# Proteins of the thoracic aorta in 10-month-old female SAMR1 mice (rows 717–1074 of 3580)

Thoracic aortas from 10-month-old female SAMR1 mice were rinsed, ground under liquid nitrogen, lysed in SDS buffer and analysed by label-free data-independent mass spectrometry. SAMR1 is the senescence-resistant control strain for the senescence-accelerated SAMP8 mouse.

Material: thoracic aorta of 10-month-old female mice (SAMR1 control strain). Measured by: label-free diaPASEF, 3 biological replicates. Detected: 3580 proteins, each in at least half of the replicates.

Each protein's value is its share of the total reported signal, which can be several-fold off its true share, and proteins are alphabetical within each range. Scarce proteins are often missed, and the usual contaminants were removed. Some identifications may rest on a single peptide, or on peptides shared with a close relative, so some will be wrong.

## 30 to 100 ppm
Abcb6 (ATP-binding cassette sub-family B member 6)
Abcf1 (ATP-binding cassette sub-family F member 1)
Abracl (Costars family protein ABRACL)
Acad10 (Acyl-CoA dehydrogenase family member 10)
Acad8 (Isobutyryl-CoA dehydrogenase, mitochondrial)
Acad9 (Complex I assembly factor ACAD9, mitochondrial)
Acadsb (Short/branched chain specific acyl-CoA dehydrogenase, mitochondrial)
Acan (Aggrecan core protein)
Acat2 (Acetyl-CoA acetyltransferase, cytosolic)
Acot2 (Acyl-coenzyme A thioesterase 2, mitochondrial)
Acot9 (Acyl-coenzyme A thioesterase 9, mitochondrial)
Acsf2 (Medium-chain acyl-CoA ligase ACSF2, mitochondrial)
Acyp2 (Acylphosphatase-2)
Add1 (Alpha-adducin)
Add3 (Gamma-adducin)
Adh1 (Alcohol dehydrogenase 1)
Adh5 (Alcohol dehydrogenase class-3)
Adss2 (Adenylosuccinate synthetase isozyme 2)
Afg3l2 (Mitochondrial inner membrane m-AAA protease component AFG3L2)
Akr1a1 (Aldo-keto reductase family 1 member A1)
Aldh1a1 (Aldehyde dehydrogenase 1A1)
Aldob (Fructose-bisphosphate aldolase B)
Anp32a (Acidic leucine-rich nuclear phosphoprotein 32 family member A)
Ap1b1 (AP-1 complex subunit beta-1)
Ap2a1 (AP-2 complex subunit alpha-1)
Ap2a2 (AP-2 complex subunit alpha-2)
Ap2m1 (AP-2 complex subunit mu)
Apeh (Acylamino-acid-releasing enzyme)
Apoc1 (Apolipoprotein C-I)
Apoc3 (Apolipoprotein C-III)
Apoh (Beta-2-glycoprotein 1)
Apoo (MICOS complex subunit Mic26)
App (Amyloid-beta precursor protein)
Appl1 (DCC-interacting protein 13-alpha)
Arhgap1 (Rho GTPase-activating protein 1)
Arl6ip5 (PRA1 family protein 3)
Arpc1b (Actin-related protein 2/3 complex subunit 1B)
Arpc5 (Actin-related protein 2/3 complex subunit 5)
Asph (Aspartyl/asparaginyl beta-hydroxylase)
Ass1 (Argininosuccinate synthase)
Atic (Bifunctional purine biosynthesis protein ATIC)
Atl3 (Atlastin-3)
Atox1 (Copper transport protein ATOX1)
Atp1b3 (Sodium/potassium-transporting ATPase subunit beta-3)
Atp2b4 (Plasma membrane calcium-transporting ATPase 4)
Auh (Methylglutaconyl-CoA hydratase, mitochondrial)
Bag3 (BAG family molecular chaperone regulator 3)
Bcat2 (Branched-chain-amino-acid aminotransferase, mitochondrial)
Bckdhb (2-oxoisovalerate dehydrogenase subunit beta, mitochondrial)
Bhmt2 (S-methylmethionine--homocysteine S-methyltransferase BHMT2)
Btf3l4 (Transcription factor BTF3 homolog 4)
C1qbp (Complement component 1 Q subcomponent-binding protein, mitochondrial)
Cab39 (Calcium-binding protein 39)
Camk2b (Calcium/calmodulin-dependent protein kinase type II subunit beta)
Camk2d (Calcium/calmodulin-dependent protein kinase type II subunit delta)
Cand1 (Cullin-associated NEDD8-dissociated protein 1)
Cap2 (Adenylyl cyclase-associated protein 2)
Capg (Macrophage-capping protein)
Capns1 (Calpain small subunit 1)
Capza1 (F-actin-capping protein subunit alpha-1)
Cast (Calpastatin)
Cct2 (T-complex protein 1 subunit beta)
Cct5 (T-complex protein 1 subunit epsilon)
Cct7 (T-complex protein 1 subunit eta)
Cd47 (Leukocyte surface antigen CD47)
Cdc42 (Cell division control protein 42 homolog)
Chmp2a (Charged multivesicular body protein 2a)
Ckap4 (Cytoskeleton-associated protein 4)
Clec3b (Tetranectin)
Cma1 (Chymase)
Cmpk1 (UMP-CMP kinase)
Comt (Catechol O-methyltransferase)
Copa (Coatomer subunit alpha)
Copb1 (Coatomer subunit beta)
Coq6 (Ubiquinone biosynthesis monooxygenase COQ6, mitochondrial)
Cox7c (Cytochrome c oxidase subunit 7C, mitochondrial)
Cr1l (Complement component receptor 1-like protein)
Cryab (Alpha-crystallin B chain)
Csad (Cysteine sulfinic acid decarboxylase)
Cstb (Cystatin-B)
Ctnnd1 (Catenin delta-1)
Ctsz (Cathepsin Z)
Cttn (Src substrate cortactin)
Cuta (Protein CutA)
Cygb (Cytoglobin)
Dad1 (Dolichyl-diphosphooligosaccharide--protein glycosyltransferase subunit DAD1)
Dars1 (Aspartate--tRNA ligase, cytoplasmic)
Dctn2 (Dynactin subunit 2)
Ddx3x (ATP-dependent RNA helicase DDX3X)
Dhx9 (ATP-dependent RNA helicase A)
Dnm2 (Dynamin-2)
Dpep1 (Dipeptidase 1)
Dtna (Dystrobrevin alpha)
Dynlrb1 (Dynein light chain roadblock-type 1)
Dysf (Dysferlin)
Echdc3 (Enoyl-CoA hydratase domain-containing protein 3, mitochondrial)
Eci2 (Enoyl-CoA delta isomerase 2)
Eef1b (Elongation factor 1-beta)
Efemp1 (EGF-containing fibulin-like extracellular matrix protein 1)
Efhd2 (EF-hand domain-containing protein D2)
Eif1a/Eif1ax (Eukaryotic translation initiation factor 1A)
Eif4b (Eukaryotic translation initiation factor 4B)
Eif5a (Eukaryotic translation initiation factor 5A-1)
Elavl1 (ELAV-like protein 1)
Eml1 (Echinoderm microtubule-associated protein-like 1)
Enah (Protein enabled homolog)
Eno3 (Beta-enolase)
Epb41 (Protein 4.1)
Epb41l2 (Band 4.1-like protein 2)
Epb42 (Protein 4.2)
Ephx2 (Bifunctional epoxide hydrolase 2)
Esyt2 (Extended synaptotagmin-2)
F13a1 (Coagulation factor XIII A chain)
F2 (Prothrombin)
Fabp5 (Fatty acid-binding protein 5)
Fahd2a (Oxaloacetate tautomerase Fahd2a, mitochondrial)
Fbln2 (Fibulin-2)
Fbxl17 (F-box/LRR-repeat protein 17)
Fdxr (NADPH:adrenodoxin oxidoreductase, mitochondrial)
Fkbp2 (Peptidyl-prolyl cis-trans isomerase FKBP2)
Flot1 (Flotillin-1)
Flot2 (Flotillin-2)
Fmo1 (Flavin-containing monooxygenase 1)
Fxyd1 (Phospholemman)
G6pdx (Glucose-6-phosphate 1-dehydrogenase X)
Get3 (ATPase GET3)
Glod4 (Glyoxalase domain-containing protein 4)
Glrx3 (Glutaredoxin-3)
Gnao1 (Guanine nucleotide-binding protein G(o) subunit alpha)
Gng5 (Guanine nucleotide-binding protein G(I)/G(S)/G(O) subunit gamma-5)
Got1 (Aspartate aminotransferase, cytoplasmic)
Gpc6 (Glypican-6)
Gpx1 (Glutathione peroxidase 1)
Gsr (Glutathione reductase, mitochondrial)
Gstk1 (Glutathione S-transferase kappa 1)
Gstt1 (Glutathione S-transferase theta-1)
H2-K1 (H-2 class I histocompatibility antigen, K-B alpha chain)
Hars1 (Histidine--tRNA ligase, cytoplasmic)
Hdgf (Hepatoma-derived growth factor)
Hint2 (Adenosine 5'-monophosphoramidase HINT2)
Hk1 (Hexokinase-1)
Hk2 (Hexokinase-2)
Hmgcs2 (Hydroxymethylglutaryl-CoA synthase, mitochondrial)
Hnrnpab (Heterogeneous nuclear ribonucleoprotein A/B)
Hnrnpd (Heterogeneous nuclear ribonucleoprotein D0)
Hrg (Histidine-rich glycoprotein)
Hsd17b10 (3-hydroxyacyl-CoA dehydrogenase type-2)
Hsd17b4 (Peroxisomal multifunctional enzyme type 2)
Hsd17b8 ((3R)-3-hydroxyacyl-CoA dehydrogenase)
Hspa4 (Heat shock 70 kDa protein 4)
Hspb7 (Heat shock protein beta-7)
Hyou1 (Hypoxia up-regulated protein 1)
Idh1 (Isocitrate dehydrogenase [NADP] cytoplasmic)
Iqgap1 (Ras GTPase-activating-like protein IQGAP1)
Itgb3 (Integrin beta-3)
Itgb5 (Integrin beta-5)
Itih2 (Inter-alpha-trypsin inhibitor heavy chain H2)
Jchain (Immunoglobulin J chain)
Kars1 (Lysine--tRNA ligase)
Kgd4 (Alpha-ketoglutarate dehydrogenase component 4)
Khsrp (Far upstream element-binding protein 2)
Kif5b (Kinesin-1 heavy chain)
Kpnb1 (Importin subunit beta-1)
Kyat3 (Kynurenine--oxoglutarate transaminase 3)
Lama2 (Laminin subunit alpha-2)
Lamp2 (Lysosome-associated membrane glycoprotein 2)
Lancl1 (Glutathione S-transferase LANCL1)
Lap3 (Cytosol aminopeptidase)
Lipe (Hormone-sensitive lipase)
Lonp1 (Lon protease homolog, mitochondrial)
Lox (Protein-lysine 6-oxidase)
Lrp1 (Prolow-density lipoprotein receptor-related protein 1)
Lrpprc (Leucine-rich PPR motif-containing protein, mitochondrial)
Lrrc17 (Leucine-rich repeat-containing protein 17)
Lypla1 (Acyl-protein thioesterase 1)
Macrod1 (ADP-ribose glycohydrolase MACROD1)
Map1lc3b (Microtubule-associated protein 1 light chain 3 beta)
Map4 (Microtubule-associated protein 4)
Mapk1 (Mitogen-activated protein kinase 1)
Mapk3 (Mitogen-activated protein kinase 3)
Mapre1 (Microtubule-associated protein RP/EB family member 1)
Mb (Myoglobin)
Mccc1 (Methylcrotonoyl-CoA carboxylase subunit alpha, mitochondrial)
Mlec (Malectin)
Mpc1 (Mitochondrial pyruvate carrier 1)
Mrpl12 (Large ribosomal subunit protein bL12m)
Mtarc2 (Mitochondrial amidoxime reducing component 2)
Mug1 (Murinoglobulin-1)
Myh6 (Myosin-6)
Myh8 (Myosin-8)
Mylk2 (Myosin light chain kinase 2, skeletal/cardiac muscle)
Naca (Nascent polypeptide-associated complex subunit alpha, muscle-specific form)
Nampt (Nicotinamide phosphoribosyltransferase)
Nap1l1 (Nucleosome assembly protein 1-like 1)
Nap1l4 (Nucleosome assembly protein 1-like 4)
Napa (Alpha-soluble NSF attachment protein)
Naxe (NAD(P)H-hydrate epimerase)
Ndrg1 (Protein NDRG1)
Ndufa5 (NADH dehydrogenase [ubiquinone] 1 alpha subcomplex subunit 5)
Ndufa9 (NADH dehydrogenase [ubiquinone] 1 alpha subcomplex subunit 9, mitochondrial)
Ndufb4 (NADH dehydrogenase [ubiquinone] 1 beta subcomplex subunit 4)
Ndufb6 (NADH dehydrogenase [ubiquinone] 1 beta subcomplex subunit 6)
Ndufb7 (NADH dehydrogenase [ubiquinone] 1 beta subcomplex subunit 7)
Ndufb9 (NADH dehydrogenase [ubiquinone] 1 beta subcomplex subunit 9)
Nedd8 (Ubiquitin-like protein NEDD8)
Nexn (Nexilin)
Nid1 (Nidogen-1)
Nid2 (Nidogen-2)
Nipsnap2 (Protein NipSnap homolog 2)
Nlrx1 (NLR family member X1)
Npnt (Nephronectin)
Nras (GTPase NRas)
Nsfl1c (NSFL1 cofactor p47)
Nudt6 (Nucleoside diphosphate-linked moiety X motif 6)
Nutf2 (Nuclear transport factor 2)
Ola1 (Obg-like ATPase 1)
Opa1 (Dynamin-like GTPase OPA1, mitochondrial)
P01644 (Ig kappa chain V-V region HP R16.7)
P01680 (Ig kappa chain V-IV region S107B)
P03987 (Ig gamma-3 chain C region)
P06330 (Ig heavy chain V region AC38 205.12)
Pabpc1 (Polyadenylate-binding protein 1)
Pak2 (Serine/threonine-protein kinase PAK 2)
Palld (Palladin)
Pawr (PRKC apoptosis WT1 regulator protein)
Pck2 (Phosphoenolpyruvate carboxykinase [GTP], mitochondrial)
Pcmt1 (Protein-L-isoaspartate(D-aspartate) O-methyltransferase)
Pdap1 (28 kDa heat- and acid-stable phosphoprotein)
Pdcd6ip (Programmed cell death 6-interacting protein)
Pde3a (cGMP-inhibited 3',5'-cyclic phosphodiesterase 3A)
Pde9a (High affinity cGMP-specific 3',5'-cyclic phosphodiesterase 9A)
Pdk2 ([Pyruvate dehydrogenase (acetyl-transferring)] kinase isozyme 2, mitochondrial)
Pdlim4 (PDZ and LIM domain protein 4)
Pdxk (Pyridoxal kinase)
Pfkp (ATP-dependent 6-phosphofructokinase, platelet type)
Pgls (6-phosphogluconolactonase)
Pgm1 (Phosphoglucomutase-1)
Plpp3 (Phospholipid phosphatase 3)
Pnp (Purine nucleoside phosphorylase)
Pon3 (Serum paraoxonase/lactonase 3)
Por (NADPH--cytochrome P450 reductase)
Ppa1 (Inorganic pyrophosphatase)
Ppif (Peptidyl-prolyl cis-trans isomerase F, mitochondrial)
Ppme1 (Protein phosphatase methylesterase 1)
Ppp1r12b (Protein phosphatase 1 regulatory subunit 12B)
Prdx4 (Peroxiredoxin-4)
Psma2 (Proteasome subunit alpha type-2)
Psma3 (Proteasome subunit alpha type-3)
Psma6 (Proteasome subunit alpha type-6)
Psmb1 (Proteasome subunit beta type-1)
Psmb4 (Proteasome subunit beta type-4)
Psmb7 (Proteasome subunit beta type-7)
Psmc2 (26S proteasome regulatory subunit 7)
Psmd13 (26S proteasome non-ATPase regulatory subunit 13)
Ptpn11 (Tyrosine-protein phosphatase non-receptor type 11)
Q91V76 (Ester hydrolase C11orf54 homolog)
Qdpr (Dihydropteridine reductase)
Rab1a (Ras-related protein Rab-1A)
Rab1b (Ras-related protein Rab-1B)
Rab2a (Ras-related protein Rab-2A)
Rac1 (Ras-related C3 botulinum toxin substrate 1)
Rad23b (UV excision repair protein RAD23 homolog B)
Rala (Ras-related protein Ral-A)
Rbbp9 (Serine hydrolase RBBP9)
Rbpms (RNA-binding protein with multiple splicing)
Reep5 (Receptor expression-enhancing protein 5)
Rock1 (Rho-associated protein kinase 1)
Rpl10a (Large ribosomal subunit protein uL1)
Rpl12 (Large ribosomal subunit protein uL11)
Rpl13a (Large ribosomal subunit protein uL13)
Rpl15 (Large ribosomal subunit protein eL15)
Rpl23 (Large ribosomal subunit protein uL14)
Rpl27 (Large ribosomal subunit protein eL27)
Rpl35 (Large ribosomal subunit protein uL29)
Rpl4 (Large ribosomal subunit protein uL4)
Rpl9 (Large ribosomal subunit protein uL6)
Rplp0 (Large ribosomal subunit protein uL10)
Rpn2 (Dolichyl-diphosphooligosaccharide--protein glycosyltransferase subunit 2)
Rps10 (Small ribosomal subunit protein eS10)
Rps11 (Small ribosomal subunit protein uS17)
Rps13 (Small ribosomal subunit protein uS15)
Rps15 (Small ribosomal subunit protein uS19)
Rps15a (Small ribosomal subunit protein uS8)
Rps20 (Small ribosomal subunit protein uS10)
Rps21 (Small ribosomal subunit protein eS21)
Rps23 (Small ribosomal subunit protein uS12)
Rps26 (Small ribosomal subunit protein eS26)
Rps27 (Small ribosomal subunit protein eS27)
Rps3a (Small ribosomal subunit protein eS1)
Rps4x (Small ribosomal subunit protein eS4)
Rtn3 (Reticulon-3)
Rtn4 (Reticulon-4)
Samm50 (Sorting and assembly machinery component 50 homolog)
Sarnp (SAP domain-containing ribonucleoprotein)
Scp2 (Sterol carrier protein 2)
Sdcbp (Syntenin-1)
Sec13 (Protein SEC13 homolog)
Septin11 (Septin-11)
Serpinf1 (Pigment epithelium-derived factor)
Serpinf2 (Alpha-2-antiplasmin)
Sf1 (Splicing factor 1)
Sfpq (Splicing factor, proline- and glutamine-rich)
Sgcb (Beta-sarcoglycan)
Sgce (Epsilon-sarcoglycan)
Sh3bgrl3 (SH3 domain-binding glutamic acid-rich-like protein 3)
Sh3gl1 (Endophilin-A2)
Siglec1 (Sialoadhesin)
Slc25a12 (Electrogenic aspartate/glutamate antiporter SLC25A12, mitochondrial)
Slc25a22 (Mitochondrial glutamate carrier 1)
Slc25a24 (Mitochondrial adenyl nucleotide antiporter SLC25A24)
Slc27a1 (Long-chain fatty acid transport protein 1)
Slc2a4 (Solute carrier family 2, facilitated glucose transporter member 4)
Snca (Alpha-synuclein)
Sncg (Gamma-synuclein)
Snd1 (Staphylococcal nuclease domain-containing protein 1)
Snrpd3 (Small nuclear ribonucleoprotein Sm D3)
Sntb1 (Beta-1-syntrophin)
Sntb2 (Beta-2-syntrophin)
Sorbs3 (Vinexin)
Srsf2 (Serine/arginine-rich splicing factor 2)
Srsf3 (Serine/arginine-rich splicing factor 3)
Ssr1 (Translocon-associated protein subunit alpha)
Ssr4 (Translocon-associated protein subunit delta)
St13 (Hsc70-interacting protein)
Strap (Serine-threonine kinase receptor-associated protein)
Syncrip (Heterogeneous nuclear ribonucleoprotein Q)
Syne1 (Nesprin-1)
Synpo (Synaptopodin)
Thbs1 (Thrombospondin-1)
Thrsp (Thyroid hormone-inducible hepatic protein)
Thy1 (Thy-1 membrane glycoprotein)
Timm13 (Mitochondrial import inner membrane translocase subunit Tim13)
Tinagl1 (Tubulointerstitial nephritis antigen-like)
Tmsb4x (Thymosin beta-4)
Tnc (Tenascin)
Tomm70 (Mitochondrial import receptor subunit TOM70)
Tpt1 (Translationally-controlled tumor protein)
Trim28 (Transcription intermediary factor 1-beta)
Trmt112 (Multifunctional methyltransferase subunit TRM112-like protein)
Tuba4a (Tubulin alpha-4A chain)
Tubb6 (Tubulin beta-6 chain)
Twf1 (Twinfilin-1)
Txndc5 (Thioredoxin domain-containing protein 5)
U2af1 (Splicing factor U2AF 35 kDa subunit)
Uba1 (Ubiquitin-like modifier-activating enzyme 1)
Ubap2l (Ubiquitin-associated protein 2-like)
Ugp2 (UTP--glucose-1-phosphate uridylyltransferase)
Unc45a (Protein unc-45 homolog A)
Usp14 (Ubiquitin carboxyl-terminal hydrolase 14)
Vapa (Vesicle-associated membrane protein-associated protein A)
Vapb (Vesicle-associated membrane protein-associated protein B)
Vasp (Vasodilator-stimulated phosphoprotein)
Vma21 (Vacuolar ATPase assembly integral membrane protein Vma21)
Vps25 (Vacuolar protein-sorting-associated protein 25)
Vps29 (Vacuolar protein sorting-associated protein 29)
Vps35 (Vacuolar protein sorting-associated protein 35)
Yars1 (Tyrosine--tRNA ligase, cytoplasmic)
Zfyve26 (Zinc finger FYVE domain-containing protein 26)